## Os05g0584200 (Late embryogenesis abundant protein), Oryza sativa

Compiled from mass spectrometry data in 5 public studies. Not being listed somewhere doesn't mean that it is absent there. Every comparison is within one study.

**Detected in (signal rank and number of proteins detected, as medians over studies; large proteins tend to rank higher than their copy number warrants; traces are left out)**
  seed [#480 of 6000 (1 study)]
  leaf [#1600 of 7800 (3 studies, 900 to 5600)]
  seedling [#1400 of 4200 (1 study)]
  shoot [#1500 of 4300 (1 study)]
  shoot (Oryza sativa with Rhizoctonia solani) [#1600 of 4300 (1 study)]

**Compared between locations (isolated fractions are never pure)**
  Oryza sativa | seed vs leaf | 2.5-fold higher (n=3)